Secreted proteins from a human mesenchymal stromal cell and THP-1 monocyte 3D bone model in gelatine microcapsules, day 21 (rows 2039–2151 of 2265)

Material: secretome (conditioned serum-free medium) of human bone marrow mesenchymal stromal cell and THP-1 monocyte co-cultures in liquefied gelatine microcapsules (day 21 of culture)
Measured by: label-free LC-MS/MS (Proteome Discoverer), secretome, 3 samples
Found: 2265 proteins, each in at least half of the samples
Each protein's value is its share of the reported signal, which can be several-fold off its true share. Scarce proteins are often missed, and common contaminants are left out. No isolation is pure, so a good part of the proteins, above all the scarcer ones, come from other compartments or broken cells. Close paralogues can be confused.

Cullin-3 (CUL3) [Q13618]: 1.9 ppm, detected in 2 of 3, annotated in: nucleus and Golgi; Pre-mRNA-processing-splicing factor 8 (PRPF8) [Q6P2Q9]: 1.9 ppm, detected in 2 of 3, annotated in: nucleus; Lysosomal acid phosphatase (ACP2) [P11117]: 1.9 ppm, detected in 2 of 3, annotated in: lysosome; Bis(monoacylglycero)phosphate synthase CLN5 (CLN5) [O75503]: 1.8 ppm, detected in 2 of 3, annotated in: lysosome and membrane; Selenoprotein F (SELENOF) [O60613]: 1.8 ppm, detected in 2 of 3, annotated in: endoplasmic reticulum; SEC23-interacting protein (SEC23IP) [Q9Y6Y8]: 1.8 ppm, detected in 2 of 3, annotated in: cytoplasmic vesicle and copii-coated vesicle membrane; N-alpha-acetyltransferase 25, NatB auxiliary subunit (NAA25) [Q14CX7]: 1.8 ppm, detected in 2 of 3, annotated in: cytoplasm; Myc box-dependent-interacting protein 1 (BIN1) [O00499]: 1.8 ppm, detected in 2 of 3, annotated in: nucleus and cytoplasm; Rho guanine nucleotide exchange factor 6 (ARHGEF6) [Q15052]: 1.8 ppm, detected in 2 of 3, annotated in: cell projection and lamellipodium; Dihydrolipoyllysine-residue succinyltransferase component of 2-oxoglutarate dehydrogenase complex, mitochondrial (DLST) [P36957]: 1.8 ppm, annotated in: mitochondrion and nucleus; NADH dehydrogenase [ubiquinone] 1 alpha subcomplex subunit 8 (NDUFA8) [P51970]: 1.8 ppm, detected in 2 of 3, annotated in: mitochondrion; COP9 signalosome complex subunit 3 (COPS3) [Q9UNS2]: 1.8 ppm, detected in 2 of 3, annotated in: cytoplasm and nucleus; Ribonuclease H2 subunit A (RNASEH2A) [O75792]: 1.8 ppm, detected in 2 of 3, annotated in: nucleus; Desmoglein-2 (DSG2) [Q14126]: 1.7 ppm, detected in 2 of 3, annotated in: cell membrane and cell junction; DnaJ homolog subfamily C member 10 (DNAJC10) [Q8IXB1]: 1.7 ppm, detected in 2 of 3, annotated in: endoplasmic reticulum; 5'-deoxynucleotidase HDDC2 (HDDC2) [Q7Z4H3]: 1.7 ppm, detected in 2 of 3; PALM2-AKAP2 fusion protein (PALM2AKAP2) [Q9Y2D5]: 1.7 ppm, detected in 2 of 3, annotated in: apical cell membrane; Carboxypeptidase E (CPE) [P16870]: 1.7 ppm, detected in 2 of 3, annotated in: cytoplasmic vesicle and secretory vesicle; HCLS1-binding protein 3 (HS1BP3) [Q53T59]: 1.7 ppm, detected in 2 of 3; Cytosolic iron-sulfur assembly component 2A (CIAO2A) [Q9H5X1]: 1.7 ppm, detected in 2 of 3, annotated in: cytoplasm; Coiled-coil and C2 domain-containing protein 1B (CC2D1B) [Q5T0F9]: 1.7 ppm, detected in 2 of 3, annotated in: nucleus; E3 UFM1-protein ligase 1 (UFL1) [O94874]: 1.7 ppm, detected in 2 of 3, annotated in: endoplasmic reticulum and cytoplasm; M-phase phosphoprotein 8 (MPHOSPH8) [Q99549]: 1.7 ppm, detected in 2 of 3, annotated in: nucleus and chromosome; Protein NDRG3 (NDRG3) [Q9UGV2]: 1.7 ppm, detected in 2 of 3; Pre-mRNA-splicing regulator WTAP (WTAP) [Q15007]: 1.7 ppm, detected in 2 of 3, annotated in: nucleus and nucleoplasm; Platelet-derived growth factor receptor alpha (PDGFRA) [P16234]: 1.7 ppm, detected in 2 of 3, annotated in: cell membrane and cell projection; Large neutral amino acids transporter small subunit 1 (SLC7A5) [Q01650]: 1.7 ppm, detected in 2 of 3, annotated in: apical cell membrane and cell membrane; Platelet-derived growth factor receptor beta (PDGFRB) [P09619]: 1.7 ppm, detected in 2 of 3, annotated in: cell membrane and cytoplasmic vesicle.
Tubulin--tyrosine ligase-like protein 12 (TTLL12) [Q14166]: 1.7 ppm, detected in 2 of 3, annotated in: cytoplasm and midbody; Tissue factor pathway inhibitor (TFPI) [P10646]: 1.6 ppm, detected in 2 of 3, annotated in: secreted and microsome membrane; CWF19-like protein 1 (CWF19L1) [Q69YN2]: 1.6 ppm, detected in 2 of 3; Ubiquitin-conjugating enzyme E2 G1 (UBE2G1) [P62253]: 1.6 ppm; Intermembrane lipid transfer protein VPS13C (VPS13C) [Q709C8]: 1.6 ppm, detected in 2 of 3, annotated in: mitochondrion and lipid droplet; Cytoplasmic dynein 2 heavy chain 1 (DYNC2H1) [Q8NCM8]: 1.6 ppm, detected in 2 of 3, annotated in: cytoplasm and cytoskeleton; Proteasomal ATPase-associated factor 1 (PAAF1) [Q9BRP4]: 1.6 ppm, detected in 2 of 3; TBC1 domain family member 22A (TBC1D22A) [Q8WUA7]: 1.6 ppm, detected in 2 of 3; Succinate dehydrogenase [ubiquinone] flavoprotein subunit, mitochondrial (SDHA) [P31040]: 1.6 ppm, detected in 2 of 3, annotated in: mitochondrion; 3-ketoacyl-CoA thiolase, peroxisomal (ACAA1) [P09110]: 1.6 ppm, detected in 2 of 3, annotated in: peroxisome; Paired amphipathic helix protein Sin3a (SIN3A) [Q96ST3]: 1.6 ppm, detected in 2 of 3, annotated in: nucleus and nucleolus; Cytochrome c oxidase subunit 2 (MT-CO2) [P00403]: 1.6 ppm, detected in 2 of 3, annotated in: mitochondrion; Double-stranded RNA-binding protein Staufen homolog 1 (STAU1) [O95793]: 1.6 ppm, detected in 2 of 3, annotated in: cytoplasm and rough endoplasmic reticulum; Receptor-type tyrosine-protein phosphatase eta (PTPRJ) [Q12913]: 1.6 ppm, detected in 2 of 3, annotated in: cell membrane and cell projection; Phospholysine phosphohistidine inorganic pyrophosphate phosphatase (LHPP) [Q9H008]: 1.6 ppm, detected in 2 of 3, annotated in: cytoplasm and nucleus; Cytoplasmic dynein 1 light intermediate chain 2 (DYNC1LI2) [O43237]: 1.6 ppm, detected in 2 of 3, annotated in: cytoplasm and cytoskeleton; Carboxypeptidase D (CPD) [O75976]: 1.6 ppm, detected in 2 of 3, annotated in: cell membrane; DNA fragmentation factor subunit alpha (DFFA) [O00273]: 1.5 ppm, detected in 2 of 3, annotated in: cytoplasm; Set1/Ash2 histone methyltransferase complex subunit ASH2 (ASH2L) [Q9UBL3]: 1.5 ppm, detected in 2 of 3, annotated in: nucleus; Semaphorin-4B (SEMA4B) [Q9NPR2]: 1.5 ppm, detected in 2 of 3, annotated in: membrane; Protein unc-45 homolog A (UNC45A) [Q9H3U1]: 1.5 ppm, detected in 2 of 3, annotated in: cytoplasm and perinuclear region; Medium-chain specific acyl-CoA dehydrogenase, mitochondrial (ACADM) [P11310]: 1.5 ppm, detected in 2 of 3, annotated in: mitochondrion; Beta-adducin (ADD2) [P35612]: 1.5 ppm, detected in 2 of 3, annotated in: cytoplasm and cytoskeleton; COP9 signalosome complex subunit 7b (COPS7B) [Q9H9Q2]: 1.5 ppm, detected in 2 of 3, annotated in: cytoplasm and nucleus; mRNA turnover protein 4 homolog (MRTO4) [Q9UKD2]: 1.5 ppm, detected in 2 of 3, annotated in: nucleus and nucleolus; Importin subunit alpha-1 (KPNA2) [P52292]: 1.5 ppm, detected in 2 of 3, annotated in: cytoplasm and nucleus; Annexin A3 (ANXA3) [P12429]: 1.5 ppm, detected in 2 of 3; Septin-8 (SEPTIN8) [Q92599]: 1.5 ppm, detected in 2 of 3, annotated in: cytoplasm and cytoskeleton.
Pre-mRNA-processing factor 40 homolog A (PRPF40A) [O75400]: 1.5 ppm, detected in 2 of 3, annotated in: nucleus; PRA1 family protein 3 (ARL6IP5) [O75915]: 1.5 ppm, detected in 2 of 3, annotated in: endoplasmic reticulum and cell membrane; NEDD8-activating enzyme E1 regulatory subunit (NAE1) [Q13564]: 1.5 ppm, detected in 2 of 3, annotated in: cell membrane; Collagen alpha-1(VIII) chain (COL8A1) [P27658]: 1.5 ppm, detected in 2 of 3, annotated in: secreted and extracellular space; Protein flightless-1 homolog (FLII) [Q13045]: 1.5 ppm, detected in 2 of 3, annotated in: nucleus and cytoplasm; AP-1 complex subunit sigma-1A (AP1S1) [P61966]: 1.5 ppm, detected in 2 of 3, annotated in: Golgi and cytoplasmic vesicle membrane; TATA element modulatory factor (TMF1) [P82094]: 1.5 ppm, detected in 2 of 3, annotated in: cytoplasm and nucleus; Protein disulfide-isomerase A5 (PDIA5) [Q14554]: 1.5 ppm, detected in 2 of 3, annotated in: endoplasmic reticulum; Protein transport protein Sec16A (SEC16A) [O15027]: 1.4 ppm, detected in 2 of 3, annotated in: endoplasmic reticulum and Golgi; Unconventional myosin-XVIIIa (MYO18A) [Q92614]: 1.4 ppm, detected in 2 of 3, annotated in: Golgi and cytoplasm; Interleukin-6 receptor subunit beta (IL6ST) [P40189]: 1.4 ppm, annotated in: cell membrane and secreted; Large ribosomal subunit protein P1 (RPLP1) [P05386]: 1.4 ppm, detected in 2 of 3; Signal transducer and activator of transcription 3 (STAT3) [P40763]: 1.4 ppm, detected in 2 of 3, annotated in: cytoplasm and nucleus; ARF GTPase-activating protein GIT2 (GIT2) [Q14161]: 1.4 ppm, detected in 2 of 3; Adhesion G protein-coupled receptor L3 (ADGRL3) [Q9HAR2]: 1.4 ppm, detected in 2 of 3, annotated in: cell membrane and postsynaptic cell membrane; Laminin subunit beta-2 (LAMB2) [P55268]: 1.4 ppm, detected in 2 of 3, annotated in: secreted and extracellular space; Casein kinase II subunit alpha' (CSNK2A2) [P19784]: 1.4 ppm, detected in 2 of 3, annotated in: nucleus and cytoplasm; Methionine--tRNA ligase, cytoplasmic (MARS1) [P56192]: 1.4 ppm, detected in 2 of 3, annotated in: cytoplasm and cytosol; Palmitoyl-protein thioesterase ABHD10, mitochondrial (ABHD10) [Q9NUJ1]: 1.4 ppm, detected in 2 of 3, annotated in: mitochondrion; Methylthioribose-1-phosphate isomerase (MRI1) [Q9BV20]: 1.4 ppm, detected in 2 of 3, annotated in: nucleus and cytoplasm; Leukocyte surface antigen CD47 (CD47) [Q08722]: 1.4 ppm, detected in 2 of 3, annotated in: cell membrane; Receptor-type tyrosine-protein phosphatase gamma (PTPRG) [P23470]: 1.4 ppm, detected in 2 of 3, annotated in: membrane; Tubulin-specific chaperone C (TBCC) [Q15814]: 1.4 ppm, detected in 2 of 3, annotated in: cytoplasm; Endophilin-B1 (SH3GLB1) [Q9Y371]: 1.4 ppm, detected in 2 of 3, annotated in: cytoplasm and Golgi; UBX domain-containing protein 7 (UBXN7) [O94888]: 1.4 ppm, detected in 2 of 3, annotated in: nucleus; Succinyl-CoA:3-ketoacid coenzyme A transferase 1, mitochondrial (OXCT1) [P55809]: 1.4 ppm, detected in 2 of 3, annotated in: mitochondrion; Exostosin-1 (EXT1) [Q16394]: 1.4 ppm, detected in 2 of 3, annotated in: Golgi and endoplasmic reticulum; NAD kinase (NADK) [O95544]: 1.4 ppm, detected in 2 of 3.
AP2-associated protein kinase 1 (AAK1) [Q2M2I8]: 1.3 ppm, detected in 2 of 3, annotated in: cell membrane and membrane; U6 snRNA-associated Sm-like protein LSm6 (LSM6) [P62312]: 1.3 ppm, detected in 2 of 3, annotated in: cytoplasm and nucleus; Ubiquitin-like modifier-activating enzyme 6 (UBA6) [A0AVT1]: 1.3 ppm, detected in 2 of 3; Protein FAN (NSMAF) [Q92636]: 1.3 ppm, detected in 2 of 3; Regulator of nonsense transcripts 2 (UPF2) [Q9HAU5]: 1.3 ppm, detected in 2 of 3, annotated in: cytoplasm and perinuclear region; Serine/threonine-protein phosphatase PGAM5, mitochondrial (PGAM5) [Q96HS1]: 1.3 ppm, detected in 2 of 3, annotated in: mitochondrion; Serine/threonine-protein kinase Nek9 (NEK9) [Q8TD19]: 1.3 ppm, detected in 2 of 3, annotated in: cytoplasm and nucleus; Echinoderm microtubule-associated protein-like 4 (EML4) [Q9HC35]: 1.3 ppm, detected in 2 of 3, annotated in: cytoplasm and cytoskeleton; Beta-1-syntrophin (SNTB1) [Q13884]: 1.3 ppm, detected in 2 of 3, annotated in: cell membrane and sarcolemma; Transmembrane 9 superfamily member 3 (TM9SF3) [Q9HD45]: 1.2 ppm, detected in 2 of 3, annotated in: membrane; Double-strand break repair protein MRE11 (MRE11) [P49959]: 1.2 ppm, detected in 2 of 3, annotated in: nucleus and chromosome; Ataxin-10 (ATXN10) [Q9UBB4]: 1.2 ppm, detected in 2 of 3, annotated in: cytoplasm and perinuclear region; Mesoderm induction early response protein 1 (MIER1) [Q8N108]: 1.2 ppm, detected in 2 of 3, annotated in: nucleus and cytoplasm; Sialin (SLC17A5) [Q9NRA2]: 1.2 ppm, detected in 2 of 3, annotated in: basolateral cell membrane and cytoplasmic vesicle; Sorting nexin-27 (SNX27) [Q96L92]: 1.2 ppm, detected in 2 of 3, annotated in: early endosome membrane and cytoplasm; Xylosyltransferase 1 (XYLT1) [Q86Y38]: 1.2 ppm, detected in 2 of 3, annotated in: Golgi and secreted; Oxidation resistance protein 1 (OXR1) [Q8N573]: 1.2 ppm, detected in 2 of 3, annotated in: mitochondrion; Interferon regulatory factor 2-binding protein 2 (IRF2BP2) [Q7Z5L9]: 1.2 ppm, detected in 2 of 3, annotated in: cytoplasm and nucleus; A disintegrin and metalloproteinase with thrombospondin motifs 13 (ADAMTS13) [Q76LX8]: 1.2 ppm, detected in 2 of 3, annotated in: secreted; Leucine-rich repeat-containing protein 47 (LRRC47) [Q8N1G4]: 1.2 ppm, detected in 2 of 3; Isocitrate dehydrogenase [NAD] subunit alpha, mitochondrial (IDH3A) [P50213]: 1.2 ppm, detected in 2 of 3, annotated in: mitochondrion; Serine/arginine-rich splicing factor 9 (SRSF9) [Q13242]: 1.2 ppm, detected in 2 of 3, annotated in: nucleus; TBC1 domain family member 23 (TBC1D23) [Q9NUY8]: 1.2 ppm, detected in 2 of 3, annotated in: Golgi and cytoplasmic vesicle; UBX domain-containing protein 4 (UBXN4) [Q92575]: 1.2 ppm, detected in 2 of 3, annotated in: endoplasmic reticulum and nucleus; Retinoblastoma-binding protein 5 (RBBP5) [Q15291]: 1.2 ppm, detected in 2 of 3, annotated in: nucleus; WD repeat-containing protein 26 (WDR26) [Q9H7D7]: 1.1 ppm, detected in 2 of 3, annotated in: cytoplasm and nucleus; Nuclear autoantigen Sp-100 (SP100) [P23497]: 1.1 ppm, detected in 2 of 3, annotated in: nucleus and pml body; Synaptophysin-like protein 1 (SYPL1) [Q16563]: 1.1 ppm, detected in 2 of 3, annotated in: cytoplasmic vesicle membrane and melanosome.
Transforming growth factor beta-2 proprotein (TGFB2) [P61812]: 1.1 ppm, detected in 2 of 3, annotated in: secreted and extracellular space.